**GTP-binding protein (TGGT1_244310), Toxoplasma gondii**

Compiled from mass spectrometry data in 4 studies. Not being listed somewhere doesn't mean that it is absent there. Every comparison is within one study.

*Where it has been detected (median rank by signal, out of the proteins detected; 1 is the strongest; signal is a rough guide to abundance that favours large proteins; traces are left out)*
- tachyzoites: #810 of 4400 (3 studies, 730 to 920)
- cultured cells: #1000 of 2600 (1 study)

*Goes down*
- iron depletion (deferoxamine) vs control — Toxoplasma gondii GT1 tachyzoites purified from infected human foreskin fibroblast cultures — 1.8x (n=3)